Ss18 SS18 subunit of BAF chromatin remodeling complex in Rattus norvegicus

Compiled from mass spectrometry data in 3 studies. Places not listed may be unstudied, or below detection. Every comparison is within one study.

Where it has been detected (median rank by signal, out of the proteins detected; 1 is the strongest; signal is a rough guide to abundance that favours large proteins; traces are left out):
  glomerulus: no. 3300 of 6200 (1 study)
  cardiomyocytes: no. 3500 of 5500 (1 study)
  bone marrow mesenchymal stromal cells: no. 4600 of 7300 (1 study)